# sdhB, Succinate dehydrogenase iron-sulfur subunit, Escherichia coli [P07014]

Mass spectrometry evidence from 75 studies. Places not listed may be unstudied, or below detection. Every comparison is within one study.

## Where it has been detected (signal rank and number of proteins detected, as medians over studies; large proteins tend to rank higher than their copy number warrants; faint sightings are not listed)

- cultured cells (Escherichia coli with Piromyces finnis); no. 150 of 1600 (1 study)
- cultured cells (Escherichia coli with Escherichia phage hildybeyeler); no. 240 of 2400 (1 study)
- cultured cells; no. 250 of 1700 (61 studies, middle half 140 to 390)
- biofilm; no. 310 of 2100 (2 studies, 250 to 370)
- adhered cells; no. 260 of 1000 (1 study)
- cultured cells (Escherichia coli with Escherichia virus T7); no. 450 of 2700 (1 study)

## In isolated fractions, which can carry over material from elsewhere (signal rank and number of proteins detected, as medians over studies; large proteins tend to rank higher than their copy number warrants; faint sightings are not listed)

- cultured cells, Tris/Triton X-100-soluble fraction; no. 33 of 820 (1 study)
- cultured cells, membrane vesicles, gradient fraction 4; no. 62 of 2000 (1 study)
- cultured cells, membrane vesicles, gradient fraction 5; no. 74 of 2000 (1 study)
- cultured cells, membrane vesicles, gradient fraction 6; no. 80 of 2000 (1 study)
- cultured cells, membranes; no. 78 of 1600 (2 studies, 59 to 98)
- cultured cells, membrane vesicles, gradient fraction 3; no. 84 of 1600 (1 study)
- cultured cells, outer membrane; no. 54 of 400 (1 study)
- cultured cells, insoluble fraction; no. 140 of 2000 (2 studies, 95 to 190)
- cultured cells, membrane vesicles, gradient fraction 7; no. 150 of 2000 (1 study)
- cultured cells, inclusion bodies; no. 120 of 1100 (1 study)
- cultured cells, 40S particles; no. 150 of 1000 (1 study)
- cultured cells, 50S ribosomal particles; no. 160 of 860 (1 study)
- cultured cells, Tris/SDS-soluble fraction; no. 150 of 650 (1 study)
- cultured cells, membrane vesicles, gradient fraction 8; no. 280 of 2000 (1 study)
- cultured cells, soluble high molecular weight fraction; no. 340 of 1800 (1 study)
- cultured cells, soluble fraction; no. 530 of 2100 (1 study)

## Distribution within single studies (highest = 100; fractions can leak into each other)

- fractions of cultured cells: membrane vesicles, gradient fraction 4 100, membrane vesicles, gradient fraction 5 80, membrane vesicles, gradient fraction 3 71, membrane vesicles, gradient fraction 6 67, down to membrane vesicles 25
- fractions of cultured cells: Tris/Triton X-100-soluble fraction 100, Tris/SDS-soluble fraction 18, Tris-soluble fraction 1

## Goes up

- Escherichia coli MG1655 cells grown in LB | dnaKJ deletion vs wild type | 2.3-fold (n=2)
- Escherichia coli MG1655 cells grown in LB | dnaKJ and lon deletion vs wild type | 2.2-fold (n=2)
- Escherichia coli BW25113 cultures carrying the pMW118 vector | ssrA deletion vs wild type, both with pMW118 vector | 1.7-fold (n=3)
- Escherichia coli W3110 Δrha cells carrying a rhamnose-inducible expression vector, grown in LB | periplasmic hGH production (DsbA signal peptide) vs empty vector | 3.6-fold (n=3)
- Escherichia coli W3110 Δrha cells carrying a rhamnose-inducible expression vector, grown in LB | periplasmic hGH production (OmpA signal peptide) vs empty vector | 2.3-fold (n=3)
- uropathogenic Escherichia coli CFT073 cells grown in MOPS glucose minimal medium | aerobic vs anaerobic growth, wild type | 4.2-fold (n=3)
- Escherichia coli K-12 MG1655 cells grown in MOPS glucose minimal medium | aerobic vs anaerobic growth, wild type | 4.7-fold (n=3)
- Escherichia coli MG1655 cultures grown to mid-log phase | rpoB H526Y mutant vs wild type | 1.5-fold (n=3)
- Escherichia coli MG1655 cultures grown to mid-log phase | relA spoT double mutant vs wild type | 1.6-fold (n=3)
- Escherichia coli K-12 DH5α cells grown in M9LB medium | exponential phase vs lag phase | 1.5-fold (n=3)
- Escherichia coli ATCC 25922 cultures in LB medium | recA deletion vs wild type, both treated with ciprofloxacin | 1.8-fold (n=6)
- engineered formatotrophic Escherichia coli K4 strains | evolved K4Me1 vs K4e parental strain | 1.5-fold (n=3)
- human SNU-C5 colorectal cancer cells | EPEC-1 TirAA infection (2 h) vs uninfected | 52-fold (n=2)

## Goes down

- Escherichia coli K-12 cells adhered for 3 h to hyaluronic acid hydrogels | soft HA gel (44 Pa) vs stiffer HA gel (2 kPa) | 1.6-fold (n=3)
- Escherichia coli K-12 cells | editing-deficient IleRS vs wild-type IleRS, both with clpB deletion and norvaline added | 1.5-fold (n=4)
- uropathogenic Escherichia coli CFT073 cells grown in MOPS glucose minimal medium | fur deletion vs wild type, anaerobic growth | 4.2-fold (n=3)
- Escherichia coli K-12 MG1655 cells grown in MOPS glucose minimal medium | fur deletion vs wild type, anaerobic growth | 6.8-fold (n=3)
- Escherichia coli K-12 MG1655 cells grown in MOPS glucose minimal medium | fur deletion vs wild type, aerobic growth | 8.2-fold (n=3)
- Escherichia coli K-12 cells growing in LB | 90 min outgrowth vs stationary phase (0 min) | 1.9-fold (n=2)
- Escherichia coli K-12 DH5α cells grown in M9LB medium | early stationary phase vs exponential phase | 1.8-fold (n=3)
- OOPS interphase (protein-RNA adducts) from UV-cross-linked Escherichia coli K-12 DH5α cells grown in M9LB medium | early stationary phase vs exponential phase | 2.2-fold (n=3)
- Escherichia coli ATCC 25922 grown to early stationary phase in Mueller-Hinton broth | nitroxoline-resistant mutant M1 vs wild type | 2.1-fold (n=4)
- Escherichia coli ATCC 25922 grown to early stationary phase in Mueller-Hinton broth | nitroxoline-resistant mutant M7 vs wild type | 1.5-fold (n=4)
- Escherichia coli ATCC 25922 grown to early stationary phase in Mueller-Hinton broth | nitroxoline-resistant mutant M10 vs wild type | 1.6-fold (n=4)
- Escherichia coli K-12 MG1655 cultures | lon E240K suppressor vs rnpA49 parent, both at 30 C | 2.2-fold (n=2)
- Escherichia coli K-12 MG1655 cultures | lon E240K suppressor vs rnpA49 parent, both at 40 C | 2.1-fold (n=2)
- Escherichia coli K-12 MG1655 cultures | 5x rnpA49 amplification vs rnpA49 parent, both at 30 C | 1.5-fold (n=2)
- Escherichia coli K-12 MG1655 cultures | 5x rnpA49 amplification vs rnpA49 parent, both at 40 C | 1.4-fold (n=2)
- Escherichia coli BW25113 cells grown anaerobically in LB with nitrate | tusA deletion vs wild type | 2-fold (n=3)
- Escherichia coli BW25113 cells grown anaerobically in LB with nitrate | 2,2'-dipyridyl (iron chelation) vs no chelator, in tusA deletion | 1.8-fold (n=3)

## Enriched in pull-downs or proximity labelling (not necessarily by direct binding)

- anti-FLAG pull-downs of peptidisc-reconstituted membrane proteome from Escherichia coli K-12 cells | PpiD-SPA pull-down vs control pull-down | 3.6-fold (n=6)
- anti-FLAG pull-downs of peptidisc-reconstituted membrane proteome from Escherichia coli K-12 cells | SecY-SPA pull-down vs control pull-down | 2.2-fold (n=3)

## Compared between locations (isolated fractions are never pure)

- Escherichia coli K-12 MG1655 cells grown in LB to early stationary phase | Tris/Triton X-100-soluble fraction vs Tris-soluble fraction | 200-fold higher (n=3)
- Escherichia coli K-12 MG1655 cells grown in LB to early stationary phase | Tris/SDS-soluble fraction vs Tris-soluble fraction | 22-fold higher (n=3)